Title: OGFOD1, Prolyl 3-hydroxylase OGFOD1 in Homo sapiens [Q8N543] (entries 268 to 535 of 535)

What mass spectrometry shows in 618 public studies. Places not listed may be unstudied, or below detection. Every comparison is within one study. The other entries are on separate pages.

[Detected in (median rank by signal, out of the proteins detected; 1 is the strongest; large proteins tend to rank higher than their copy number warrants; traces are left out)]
SK-OV-3 cells — rank 2800 of 4900 (1 study)
SKOV3-IP1 cells — rank 3200 of 6300 (1 study)
bladder cancer cell lines — rank 2800 of 4900 (1 study)
tumor pericytes — rank 3000 of 5600 (1 study)
SW1463 cells — rank 3800 of 8600 (1 study)
A-498 cells — rank 3000 of 5300 (2 studies, 2000 to 3900)
imBMEP-A cells — rank 2400 of 3500 (1 study)
H9 embryonic stem cells — rank 2800 of 4600 (1 study)
memory T cells — rank 3000 of 5500 (1 study)
colon cancer cells — rank 3200 of 6100 (1 study)
MOLT-4 cells — rank 3100 of 5600 (2 studies, 2900 to 3200)
luminal progenitor cells — rank 3100 of 5800 (1 study)
HEK293T cells (Homo sapiens with Severe acute respiratory syndrome coronavirus 2) — rank 3000 of 5200 (1 study)
lentoid bodies — rank 3800 of 8700 (1 study)
trophoblast stem cells — rank 3000 of 5200 (2 studies, 2900 to 3000)
SNU-423 cells — rank 3400 of 6600 (1 study)
KM12 cells — rank 3100 of 5500 (2 studies, 1500 to 4600)
iPSC-derived astrocytes (Homo sapiens with JC polyomavirus) — rank 3600 of 7600 (1 study)
EBC-1 cells — rank 3500 of 7100 (1 study)
HFFF-TERT fibroblasts (Homo sapiens with human cytomegalovirus) — rank 3600 of 7300 (1 study)
SET-2 cells — rank 3200 of 5900 (1 study)
MOLM-13 cells — rank 3200 of 5800 (3 studies, 1600 to 3300)
HFF-1 cells — rank 3400 of 6500 (2 studies, 520 to 6300)
A549-hACE2 cells (Homo sapiens with Severe acute respiratory syndrome coronavirus 2) — rank 3500 of 6700 (1 study)
LNCaP cells — rank 3400 of 6400 (4 studies, 1900 to 3600)
cultured breast cell line — rank 3600 of 6900 (1 study)
iPSC-derived neural cells — rank 3900 of 8300 (1 study)
foreskin fibroblasts — rank 3700 of 7200 (1 study)
OKF6/TERT1 cells — rank 2800 of 4100 (1 study)
ChiPS4 cells — rank 2700 of 3900 (1 study)
NBL-S cells — rank 2700 of 3900 (1 study)
iPSC-derived neuronal cells — rank 3800 of 7600 (1 study)
LNCaP AI cells — rank 3600 of 6700 (1 study)
Calu-3 cells — rank 3800 of 7400 (2 studies, 3200 to 4300)
HT-29 cells — rank 4000 of 8300 (4 studies, 2500 to 6200)
NCI-H929 cells — rank 4100 of 8500 (1 study)
A549-hACE2 cells — rank 3600 of 6700 (1 study)
differentiated neural progenitor cells — rank 3400 of 5900 (1 study)
double-positive cells — rank 3400 of 5800 (1 study)
DAOY cells — rank 3400 of 5900 (2 studies, 2600 to 4200)
iPSC-derived neurons — rank 4000 of 8100 (3 studies, 1400 to 5100)
cholangiocytes — rank 3900 of 7500 (1 study)
A549-ACE2 cells (Homo sapiens with Severe acute respiratory syndrome-related coronavirus) — rank 3400 of 5700 (1 study)
stem cell-derived islets — rank 3100 of 4700 (1 study)
HLE-B3 cells — rank 3000 of 4600 (1 study)
neurons — rank 3400 of 5800 (1 study)
cerebral organoids — rank 3500 of 6100 (3 studies, 810 to 3600)
Ewing sarcoma cells — rank 3900 of 7300 (1 study)
head and neck squamous cell carcinoma tumor — rank 4400 of 9200 (1 study)
ERα-CALUX cells — rank 3200 of 4700 (1 study)
testis — rank 3500 of 5700 (1 study)
ARPE-19 cells — rank 4200 of 8300 (1 study)
EA.hy926 cells — rank 4100 of 7900 (2 studies, 3800 to 4500)
PNT1A cells — rank 3400 of 5300 (1 study)
Hep3B2.1-7 cells — rank 3800 of 6600 (1 study)
OVSAHO cells — rank 3300 of 5000 (1 study)
AML cells — rank 3800 of 6600 (1 study)
umbilical vein endothelial cells — rank 3600 of 5900 (3 studies, 1700 to 3700)
medulloblastoma tumor — rank 4300 of 8300 (1 study)
MCF10A cells — rank 4000 of 7300 (4 studies, 2500 to 5400)
iPSC-derived endothelial cells — rank 3900 of 6700 (1 study)
telencephalic organoids — rank 3700 of 5900 (1 study)
brain endothelial cells — rank 4400 of 8500 (1 study)
iPSC-derived cardiomyocytes — rank 3900 of 6500 (3 studies, 2900 to 4600)
THP-1 cells (Homo sapiens with Semliki Forest virus) — rank 3400 of 4900 (1 study)
HMy2.C1R cells — rank 4300 of 7700 (1 study)
A549 cells (Homo sapiens with Influenza B virus) — rank 3600 of 5300 (1 study)
aortic endothelial cells — rank 4600 of 8600 (1 study)
COR-L24 cells — rank 4500 of 8500 (1 study)
KURAMOCHI cells — rank 3500 of 5100 (1 study)
22Rv1 cells — rank 3800 of 6000 (5 studies, 1700 to 4800)
mesenchymal stem cells — rank 4400 of 7500 (1 study)
iPSC-derived cardiac cells — rank 4200 of 6800 (1 study)
gastric cancer cell lines — rank 4400 of 7500 (1 study)
placenta barrier model — rank 4300 of 7000 (1 study)
low-grade serous ovarian carcinoma cell lines — rank 3800 of 5500 (1 study)
HUVEC — rank 4500 of 7500 (4 studies, 2700 to 5400)
liver sinusoidal endothelial cells — rank 4300 of 6800 (1 study)
OV231 cells — rank 4400 of 7200 (1 study)
HPAC cells — rank 4100 of 6100 (1 study)
medulloblastoma — rank 4600 of 7700 (2 studies, 4200 to 5000)
NCI-H660 cells — rank 5100 of 9500 (1 study)
RCC4 cells — rank 4200 of 6300 (1 study)
liver endothelial cells — rank 4900 of 8400 (1 study)
leukemic stem/progenitor cells — rank 4700 of 7800 (1 study)
TT cells — rank 4800 of 8100 (1 study)
kidney endothelial cells — rank 4900 of 8500 (1 study)
HFFF2 cells — rank 4400 of 6700 (1 study)
A549 cells (Homo sapiens with Influenza A virus) — rank 5000 of 8600 (3 studies, 2800 to 5400)
cortical organoids — rank 4200 of 6100 (1 study)
choroid plexus organoids — rank 4400 of 6300 (1 study)
blood outgrowth endothelial cells — rank 5000 of 8300 (1 study)
lung endothelial cells — rank 5100 of 8500 (1 study)
induced neurons — rank 4800 of 7600 (3 studies, 2500 to 5300)
mobilized peripheral blood CD34+ cells — rank 5100 of 8300 (1 study)
ovarian tumor — rank 5000 of 7700 (2 studies, 3900 to 6000)
iPSC-derived midbrain progenitor cells — rank 4600 of 6700 (1 study)
skin organoid epidermis — rank 4800 of 7100 (1 study)
cardiac endothelial cells — rank 5400 of 8400 (1 study)
iPSC-derived macrophages — rank 5600 of 9100 (1 study)
endothelial colony forming cells — rank 5400 of 8300 (1 study)
lung — rank 6000 of 9800 (2 studies, 5100 to 6800)

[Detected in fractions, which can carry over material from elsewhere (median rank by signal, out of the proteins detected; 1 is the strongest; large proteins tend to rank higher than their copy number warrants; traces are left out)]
fibroblasts, cytosol (Homo sapiens with Murine respirovirus) — rank 690 of 5900 (1 study)
fibroblasts, cytosol — rank 790 of 6100 (1 study)
Man-13 embryonic stem cells, culture medium — rank 510 of 2300 (1 study)
HEK293 cells, cytosol — rank 780 of 3500 (1 study)
LS1034 cells, culture medium — rank 1100 of 5700 (1 study)
naive pluripotent stem cells, chromatin — rank 1300 of 5600 (1 study)
SW480 cells, culture medium — rank 1400 of 5100 (1 study)
Huh7 cells, cytoplasm — rank 1600 of 5700 (1 study)

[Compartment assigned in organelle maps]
cytosol — U2OS cells, HEK293 cells, SGBS adipocytes, SGBS preadipocytes, CFBE41o- cells, A549 cells
cytosol, including cytoskeleton — HCC827 cells, NCI-H322 cells, U251 cells

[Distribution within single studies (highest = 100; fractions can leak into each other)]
HCC1954 cells 100, HCC1937 cells 82, BT-549 cells 81, SK-BR-3 cells 69, down to MCF7 cells 50
induced pluripotent stem cells 100, neural progenitor cells 62, cortical neurons 37
induced pluripotent stem cells 100, embryoid bodies 86, foreskin fibroblasts 36
RKO cells 100, induced pluripotent stem cells 68, HT-29 cells 44
embryonic stem cells 100, embryoid bodies 60, foreskin fibroblasts 53
RS4;11 cells 100, HL-60 cells 99, SKM-1 cells 97, NB4 cells 97, down to MOLM-13 cells 38
SU.86.86 cells 100, KYSE-270 cells 83, COR-L24 cells 48, TT cells 28
HLE cells 100, HuH-1 cells 88, HepG2 cells 82, HLF cells 79, down to SNU-182 cells 29
SK-MEL-147 cells 100, BLM cells 82, NCI-H2030 cells 79, Jurkat cells 59, down to MCF7 cells 21
PANC-1 cells 100, MIA PaCa-2 cells 83, SW1990 cells 69, Panc 10.05 cells 59, down to AsPC-1 cells 10
HepG2 cells 100, K562 cells 91, RKO cells 76, HEK293 cells 61, down to GAMG cells 17
HLE cells 100, HuH-1 cells 89, HepG2 cells 82, HLF cells 79, down to SNU-182 cells 29
ES-2 cells 100, A2780 cells 75, IGROV1 cells 75, JHOC-5 cells 66, down to NIH:OVCAR-3 cells 30
fractions of HEK293T cells: whole 100, microsomes 75, REEP5-positive ER membrane vesicles 54

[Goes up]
adrenal gland tissue from children | adrenocortical tumour vs normal adrenal tissue | 1.6-fold (n=32)
primary B cells isolated from human peripheral blood and cultured | EBV infection (2 days) vs uninfected | 2.7-fold (n=3)
primary B cells isolated from human peripheral blood and cultured | EBV infection (4 days) vs uninfected | 3.2-fold (n=3)
primary B cells isolated from human peripheral blood and cultured | EBV infection (7 days) vs uninfected | 2.3-fold (n=3)
primary B cells isolated from human peripheral blood and cultured | EBV infection (14 days) vs uninfected | 1.9-fold (n=3)
primary B cells isolated from human peripheral blood and cultured | EBV infection (28 days) vs uninfected | 1.7-fold (n=3)
human Calu-3 cells | SARS-CoV-2 infection (24 h) vs mock | 1.4-fold (n=3)
human Calu-3 lung adenocarcinoma cells | alpha variant SARS-CoV-2 (7 days) vs not infected | 1.3-fold (n=3)
primary chronic lymphocytic leukemia B cells from peripheral blood of patients, cultured ex vivo | 96 h after BCR stimulation vs before stimulation | 5.1-fold (n=6)
crude chromatin fraction of human HEK293 cells | heat shock vs control | 3.2-fold (n=3)
crude chromatin fraction of human HEK293 cells | heat shock followed by recovery vs control | 3.1-fold (n=3)
human HEK293 wild-type cells | hypoxia (1% O2, 1 week) vs normoxia (21% O2) | 1.6-fold (n=3)
human HEK293T cells | MG132 vs DMSO in cysteine-free medium | 2.5-fold (n=4)
human HEK293T cells | MLN4924 vs DMSO in cysteine-free medium | 1.5-fold (n=4)
human HFF-1 foreskin fibroblasts | HCMV infection (72 h) vs mock, in ZAP knockout cells | quantified only in KO HCMV 72h (n=4)
human K029A melanoma cells | chronic BRAF-inhibitor resistant vs parental, both DMSO-treated | 2-fold (n=3)
human K562 chronic myeloid leukemia cells and their imatinib-resistant derivative ImR | imatinib-resistant ImR vs parental K562, both drug-free | 1.5-fold (n=4)
IL-2 expanded human MAIT cells isolated from blood and cultured | stimulation (anti-CD3/CD28, IL-12, IL-18, 18 h) vs IL-2 only | 1.8-fold (n=4)
human MDA-MB-231 triple-negative breast cancer cells | cisplatin-resistant vs cisplatin-sensitive | 1.8-fold (n=3)
human MDA-MB-231 breast cancer cells | Melbourne Medium vs conventional DMEM, both in 2D culture | 1.8-fold (n=4)
human MDA-MB-231 breast cancer cells | actinomycin D (18 h) vs untreated | 1.6-fold (n=5)
primary human myotubes differentiated in culture from skeletal muscle myoblasts in serum-free medium | IGF1 supplementation vs none, day 1 of differentiation | 2.1-fold (n=4)
primary human myotubes differentiated in culture from skeletal muscle myoblasts in serum-free medium | IGF1 supplementation vs none, day 3 of differentiation | 4-fold (n=4)
human PaTu-8902 pancreatic cancer cells | 500 nM brequinar (7 days) vs DMSO | 1.3-fold (n=3)
human PaTu-8902 pancreatic cancer cells | 5 uM brequinar (7 days) vs DMSO | 2.3-fold (n=3)
human PC-3 prostate cancer cells | long-term zinc treatment vs untreated | 2.5-fold (n=3)
laser-microdissected cells from formalin-fixed prostate tissue of a patient with signet ring cell carcinoma | signet ring carcinoma cells vs non-cancerous epithelial cells | quantified only in signet ring cells (n=3)
human induced pluripotent stem cell-derived retinal pigment epithelium monolayers | 12 h after enzymatic dissociation vs undissociated monolayer | 1.9-fold (n=3)
human induced pluripotent stem cell-derived retinal pigment epithelium monolayers | 48 h after enzymatic dissociation vs undissociated monolayer | 1.5-fold (n=3)
in vitro differentiated human SGBS adipocytes | 10 µM TBBPA vs DMSO (4 days) | 1.8-fold (n=4)
in vitro differentiated human SGBS adipocytes | 10 µM TBBPA vs DMSO (8 days) | 1.9-fold (n=4)
in vitro differentiated human SGBS adipocytes | 10 µM TCBPA vs DMSO (8 days) | 2-fold (n=4)

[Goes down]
human 1BR3-hTERT immortalized fibroblasts | 6 Gy irradiation (48 h) vs untreated, in PBRM1 knockout cells | 1.9-fold (n=2)
human A431 epidermoid carcinoma cells | gefitinib (48 h) vs untreated, both with control siRNA | 1.4-fold (n=3)
human A549 lung adenocarcinoma cells | dexamethasone (1 µM, 48 h) vs untreated | 1.6-fold (n=4)
human CD4+ T cells infected in vitro with wild-type HIV-1 | tazemetostat vs DMSO, wild-type HIV-1 infection | 1.9-fold (n=6)
human cerebral organoids derived from stem cells | day 25 vs day 0 of differentiation | 1.5-fold (n=4)
human cerebral organoids derived from stem cells | day 43 vs day 0 of differentiation | 1.4-fold (n=4)
human cerebral organoids derived from stem cells | day 70 vs day 0 of differentiation | 1.7-fold (n=4)
human cerebral organoids derived from stem cells | day 120 vs day 0 of differentiation | 1.6-fold (n=4)
human CHLA-10 Ewing sarcoma cells with doxycycline-inducible EWSR1-FLI1 shRNA | doxycycline-induced EWSR1-FLI1 knockdown vs untreated | 1.6-fold (n=3)
10-week cortical organoids differentiated from human induced pluripotent stem cells vs human induced pluripotent stem cells (UCLiOO017-A-1 line) | cortical organoids (IDMA medium) vs undifferentiated iPSCs | 6.4-fold (n=3)
10-week cortical organoids differentiated from human induced pluripotent stem cells vs human induced pluripotent stem cells (UCLiOO017-A-1 line) | cortical organoids (BrainPhys medium) vs undifferentiated iPSCs | 4.5-fold (n=3)
human cultured cell line | 17-AAG vs DMSO, in CHIP knockout cells | 2.2-fold (n=3)
human neural stem cells differentiated in culture for 14 days vs human neural stem cells in culture | 14 days of differentiation (PBS) vs undifferentiated | 1.8-fold (n=3)
embryoid bodies differentiated from human H9 embryonic stem cells vs human H9 embryonic stem cells | embryoid body differentiation vs undifferentiated stem cells | 1.4-fold (n=3)
embryoid bodies differentiated from human HS980 embryonic stem cells vs human HS980 embryonic stem cells | embryoid body differentiation vs undifferentiated stem cells | 1.7-fold (n=3)
human EW-22 Ewing sarcoma cells with doxycycline-inducible EWSR1-FLI1 shRNA | doxycycline-induced EWSR1-FLI1 knockdown vs untreated | 1.6-fold (n=3)
human HEK293 cells | MRPS27 knockout vs wild type | 2.2-fold (n=4)
human HEK293T cells | chronic heat stress 39 °C for 4 days vs 37 °C, wild type | 1.7-fold (n=3)
human HEK293T cells | chronic heat stress 39 °C for 4 days vs 37 °C, Hsp90α knockout | 1.5-fold (n=3)
human hematopoietic stem cells cultured ex vivo | day 11 vs day 7 of culture | 2.8-fold (n=4)
human HFFF-TERT telomerase-immortalised foreskin fibroblasts | MVA infection (18 h) vs mock-infected | 1.5-fold (n=2)
human HFFF-TERT telomerase-immortalised foreskin fibroblasts | MVA infection with cytosine arabinoside (18 h) vs mock-infected | 1.5-fold (n=2)
human HL-60 acute myeloid leukemia cells | venetoclax-azacitidine resistant subline vs parental | 1.8-fold (n=4)
human HMC3 microglial cells | Torin2 (24 h) vs DMSO | 1.9-fold (n=3)
human HT-1080 fibrosarcoma cells | miR-940 overexpression vs control pre-miR transfection | 2.8-fold (n=4)
human imBMEP-A immortalized bone marrow erythroid progenitor cells | day 7 vs day 0 of differentiation | 5.5-fold (n=8)
NP-40-insoluble fraction of human IMR90 lung fibroblasts | replicative senescent vs proliferative, both ATP-supplemented | 1.5-fold (n=4)
NP-40-soluble fraction of human IMR90 lung fibroblasts | replicative senescent vs proliferative, both ATP-supplemented | 1.5-fold (n=4)
total lysate of human IMR90 lung fibroblasts | replicative senescent vs proliferative | 1.6-fold (n=4)
proliferative early-passage human IMR90 lung fibroblasts | DMAG-17 (3 days) vs untreated | 1.9-fold (n=3)
proliferative early-passage human IMR90 lung fibroblasts | serum starvation (0.01% FBS, 1 day) vs complete medium | 1.7-fold (n=3)
induced hepatocytes differentiated from human iPSCs in culture vs human induced pluripotent stem cells | induced hepatocytes vs iPSCs, both control | quantified only in iPSC control (n=5)
human hiPSC-derived Ngn2-induced neurons vs human hiPSCs | Ngn2-induced neurons (18 days) vs hiPSCs | 5.9-fold (n=2)
H9 human embryonic stem cells differentiating into induced neurons by NGN2 induction | day 4 vs day 0 of neuronal differentiation | 1.7-fold (n=2)
H9 human embryonic stem cells differentiating into induced neurons by NGN2 induction | day 6 vs day 0 of neuronal differentiation | 1.7-fold (n=2)
H9 human embryonic stem cells differentiating into induced neurons by NGN2 induction | day 8 vs day 0 of neuronal differentiation | 2-fold (n=2)
H9 human embryonic stem cells differentiating into induced neurons by NGN2 induction | day 10 vs day 0 of neuronal differentiation | 1.9-fold (n=2)
H9 human embryonic stem cells differentiating into induced neurons by NGN2 induction | day 12 vs day 0 of neuronal differentiation | 1.9-fold (n=2)
human iPSC-derived cells carrying doxycycline-inducible NGN2, cultured feeder-free | day 7 of neuronal induction vs undifferentiated iPSCs | 2.7-fold (n=3)
human iPSC-derived cells carrying doxycycline-inducible NGN2, cultured feeder-free | day 14 of neuronal induction vs undifferentiated iPSCs | 2.9-fold (n=3)
human iPSC-derived cardiomyocytes | day 60 vs day 5 of maturation, wild type | 2.4-fold (n=3)
human iPSC-derived cardiomyocytes | day 60 vs day 5 of maturation, cTnC D65A mutant | 5.1-fold (n=3)
human induced pluripotent stem cells differentiated into keratinocytes in culture | day 17 of differentiation vs day 0 | 2.4-fold (n=5)
human KOLF2.1J iPSCs differentiated into neurons in culture | day 3 of neuronal differentiation vs undifferentiated iPSCs | 1.5-fold (n=5)
human KOLF2.1J iPSCs differentiated into neurons in culture | day 7 of neuronal differentiation vs undifferentiated iPSCs | 3.7-fold (n=5)
human KOLF2.1J iPSCs differentiated into neurons in culture | day 10 of neuronal differentiation vs undifferentiated iPSCs | 3.6-fold (n=5)
human KOLF2.1J iPSCs differentiated into neurons in culture | day 14 of neuronal differentiation vs undifferentiated iPSCs | 3-fold (n=5); this study has 2 more such comparisons
human NGN3-inducible iPSC-derived neurons (NGN3m line) differentiated in culture | day 3 vs day 0 of doxycycline-induced NGN3 differentiation | 1.6-fold (n=3)
human NGN3-inducible iPSC-derived neurons (NGN3m line) differentiated in culture | day 5 vs day 0 of doxycycline-induced NGN3 differentiation | 4.5-fold (n=3)
human NGN3-inducible iPSC-derived neurons (NGN3m line) differentiated in culture | day 5 vs day 3 of doxycycline-induced NGN3 differentiation | 2.9-fold (n=3)
human Ff-I01 iPSCs differentiated into hepatocyte-like cells in 2D culture | day 4 of differentiation vs day 0 iPSCs | 1.6-fold (n=2)
human Ff-I01 iPSCs differentiated into hepatocyte-like cells in 2D culture | day 7 of differentiation vs day 0 iPSCs | 2.2-fold (n=3)
human Ff-I01 iPSCs differentiated into hepatocyte-like cells in 2D culture | day 9 of differentiation vs day 0 iPSCs | 2.8-fold (n=3)
human Ff-I01 iPSCs differentiated into hepatocyte-like cells in 2D culture | day 11 of differentiation vs day 0 iPSCs | 2.9-fold (n=3); this study has 3 more such comparisons
human jejunal enteroids derived from adult stem cells | apical-out suspension culture vs Matrigel culture, both in differentiation medium for 6 days | quantified only in Matrigel enteroids (n=4)
human K562 cells with SNORD127 gene inactivated | PMA vs untreated, in SNORD127-inactivated cells | 1.5-fold (n=3)
immortalized human KM155C25 skeletal muscle satellite cells | differentiation day 1 (24 h) vs proliferating myoblasts (day -1) | 1.7-fold (n=3)
immortalized human KM155C25 skeletal muscle satellite cells | differentiation day 2 (48 h) vs proliferating myoblasts (day -1) | 1.4-fold (n=3)
immortalized human KM155C25 skeletal muscle satellite cells | differentiation day 4 (96 h) vs proliferating myoblasts (day -1) | 1.3-fold (n=3)
human LNCaP cells grown in charcoal-stripped serum medium | 10 nM R1881 vs ethanol vehicle | 1.7-fold (n=3)
human LUHMES cells differentiated towards neurons in culture | day 15 of differentiation vs day 0, wild type | 2.9-fold (n=3)
human MCF-7 breast cancer cells FACS-sorted from 3D spheroids | co-culture with neural progenitor cells vs spheroids alone | 1.7-fold (n=4)
human MCF7 breast cancer cells | long-term estrogen-deprived (LTED) vs parental, both serum-starved and unstimulated | 1.5-fold (n=3)
human MCF7 breast cancer cells | long-term estrogen-deprived (LTED) cells in their own estrogen-free medium vs parental cells in normal medium | 1.9-fold (n=3)
human MCF7 breast cancer cells | long-term estrogen deprivation vs parental regular medium | 1.8-fold (n=3)
human MDA-MB-231 breast cancer cells | CD44 siRNA knockdown vs control | 1.4-fold (n=3)
human MDA-MB-231 breast cancer cells | palbociclib (7 days) vs DMSO, in serum-containing medium | 2.2-fold (n=2)
human MDA-MB-231 breast cancer cells | palbociclib (7 days) vs DMSO, serum-free medium for the last 24 h | 2-fold (n=3)
human MHH-ES-1 Ewing sarcoma cells with doxycycline-inducible EWSR1-FLI1 shRNA | doxycycline-induced EWSR1-FLI1 knockdown vs untreated | 2-fold (n=3)
human MOLM-14 acute myeloid leukemia cells | 100 nM crenolanib vs DMSO control | 1.5-fold (n=3)
human MOLM-14 acute myeloid leukemia cells | crenolanib plus HPI-1 combination vs DMSO control | 1.4-fold (n=3)
primary human myotubes differentiated in culture from skeletal muscle myoblasts in serum-free medium | IGF1 supplementation vs none, day 9 of differentiation | 1.6-fold (n=4)
primary human myotubes differentiated in culture from skeletal muscle myoblasts in serum-free medium | day 10 vs day 1 of differentiation, with IGF1 | 2.2-fold (n=4)
human NB1 neuroblastoma cells | ALKAL2 with lorlatinib vs ALKAL2 alone, 24 h | 1.4-fold (n=2)
neural progenitor cells differentiated from human induced pluripotent stem cells vs human induced pluripotent stem cells | neural progenitor cells vs pluripotent stem cells | 1.6-fold (n=6)
human RD-ES Ewing sarcoma cells with doxycycline-inducible EWSR1-FLI1 shRNA | doxycycline-induced EWSR1-FLI1 knockdown vs untreated | 2-fold (n=3)
human ReNcell neural stem cells differentiated into neurons | day 3 vs day 0 of neuronal induction, 2D culture | 2.8-fold (n=2)
human ReNcell neural stem cells differentiated into neurons | day 8 vs day 0 of neuronal induction, 2D culture | 2.5-fold (n=2)
human ReNcell neural stem cells differentiated into neurons | day 18 vs day 0 of neuronal induction, 2D culture | 2.4-fold (n=2)
human ReNcell neural stem cells differentiated into neurons | day 3 vs day 0 of neuronal induction, 3D culture | 1.9-fold (n=2); this study has 2 more such comparisons
human RPE1 cells arrested in G1 with palbociclib | palbociclib 6 days vs 2 days | 1.3-fold (n=3)
human SH-SY5Y neuroblastoma cells | differentiated vs undifferentiated, wild type | 2.1-fold (n=3)
human SH-SY5Y neuroblastoma cells | retinoic acid in 10% FBS for 6 days vs undifferentiated | 2.8-fold (n=3)
human SH-SY5Y neuroblastoma cells | retinoic acid then retinoic acid plus TPA in 10% FBS for 6 days vs undifferentiated | 3.2-fold (n=3)
human SH-SY5Y neuroblastoma cells | retinoic acid in 3% FBS for 6 days vs undifferentiated | 1.9-fold (n=3)
human SH-SY5Y neuroblastoma cells | retinoic acid then retinoic acid plus TPA in 3% FBS for 6 days vs undifferentiated | 2.3-fold (n=3)
human SH-SY5Y neuroblastoma cells | differentiation for 10 days vs undifferentiated, wild type | 2.3-fold (n=3)
human SU-DHL-6 diffuse large B cell lymphoma cells | DOT1L inhibitor plus EZH2 inhibitor vs DMSO | 1.6-fold (n=4)
PMA-differentiated human THP-1 macrophages vs human THP-1 cells | PMA-differentiated M0 macrophages vs undifferentiated THP-1 monocytes | 2.5-fold (n=3)
human naive pluripotent stem cells differentiated in 2D culture toward trophectoderm | 2% DMSO vs N2B27 medium without DMSO | 1.6-fold
human WaGa Merkel cell carcinoma cells | TA shRNA knockdown vs wild type (10 days) | 2-fold (n=3)
human WERI-RB1 retinoblastoma cells | etoposide-resistant WERI-ETOR vs parental WERI-RB1 | 1.6-fold (n=5)

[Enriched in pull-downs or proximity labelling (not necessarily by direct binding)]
StcE E447D mucin pull-downs from human Capan-2 pancreatic cancer cell lysate vs human Capan-2 pancreatic cancer cell lysate | StcE E447D pull-down vs unenriched lysate | 15-fold (n=3)
anti-HA pull-downs from human HEK293 cells | CPOX-HA pull-down vs mock | quantified only in CPOX-HA (n=4)
streptavidin pull-downs of biotinylated proteins from human HEK293T cells transiently expressing APEX2 fusion proteins | GPER1-APEX2 proximity labelling vs APEX2-NES control | 3.1-fold (n=3)
streptavidin pull-downs of biotinylated proteins from human HEK293T cells transiently expressing APEX2 fusion proteins | GPER1-APEX2 with estradiol vs APEX2-NES control | 3.7-fold (n=3)
anti-His pull-downs from human HEK293T Flp-In T-REx cells after DSP cross-linking and digitonin lysis | AFG3L2 E408Q-His pull-down vs cells without His-tagged bait | 2.4-fold (n=4)
streptavidin pull-downs from human U2OS Flp-In T-REx cells expressing TurboID fusions, induced with tetracycline for 24 h | TurboID-Δ40p53α pull-down vs TurboID alone | quantified only in Δ40p53α (n=3)

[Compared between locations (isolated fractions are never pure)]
Homo sapiens | embryonal carcinoma cells vs foreskin fibroblasts | quantified only in EC cells (n=3)
Homo sapiens CD4+ T cells | nucleus vs cytosol, resting cells | 2.4-fold lower (n=3)
Homo sapiens | fibroblasts vs iPSCs | 2.7-fold lower (n=3)
Homo sapiens | foreskin fibroblasts vs H9 embryonic stem cells | 1.6-fold lower (n=3)
Homo sapiens | foreskin fibroblasts vs HS980 embryonic stem cells | 1.9-fold lower (n=3)
human HEK293T cells expressing cleavable epitope-tagged REEP5 | microsomes vs cell lysate | 1.4-fold lower (n=3)
Homo sapiens | HLE cells vs PH5CH hepatocytes | 1.8-fold higher (n=3)
Homo sapiens | HT-29 cells vs iPSCs | 1.5-fold lower (n=3)
human neural stem cells | nucleus vs cytosol | 2-fold lower (n=4)
Homo sapiens | hSYN1::dTomato+ neurons vs SOX2::EGFP+ progenitors at day 40 | 1.4-fold lower (n=3)
Homo sapiens | RKO cells vs iPSCs | 1.5-fold higher (n=3)

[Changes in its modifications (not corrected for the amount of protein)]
K346 acetylation (Q8N543): human HAP1 cells | HDAC3 knockout with catalytically inactive HDAC3 vs wild type | 1.5-fold lower (n=3)